Rattus norvegicus Suds3, SDS3 homolog, SIN3A corepressor complex component [M0RBT5]

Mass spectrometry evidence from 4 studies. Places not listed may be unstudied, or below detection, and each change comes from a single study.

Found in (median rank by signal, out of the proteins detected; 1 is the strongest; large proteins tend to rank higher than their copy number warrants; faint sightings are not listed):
* heart primordium	#3300 of 7200 (1 study)
* R28 cells	#2600 of 4200 (1 study)
* INS-1E cells	#4400 of 10000 (1 study)
* primitive heart tube	#4200 of 7100 (1 study)

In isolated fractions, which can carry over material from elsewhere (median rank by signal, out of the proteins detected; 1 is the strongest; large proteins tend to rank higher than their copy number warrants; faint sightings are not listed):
* INS-1E cells, nucleus	#2200 of 9300 (1 study)
* INS-1E cells, membranes	#2500 of 9300 (1 study)

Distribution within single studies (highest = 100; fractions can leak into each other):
* fractions of INS-1E cells: nucleus 100, membranes 72, whole 31, cytoplasm 10

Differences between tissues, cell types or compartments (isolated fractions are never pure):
* Rattus norvegicus INS-1E cells; cytoplasm vs total lysate: 4.4-fold lower (n=3)
* Rattus norvegicus INS-1E cells; membrane fraction vs total lysate: 1.9-fold higher (n=3)
* Rattus norvegicus INS-1E cells; nucleus vs total lysate: 3.1-fold higher (n=3)

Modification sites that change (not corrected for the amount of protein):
* S237 phosphorylation (M0RBT5): differentiated rat L6 myotubes; aripiprazole vs untreated: 12-fold lower (n=4)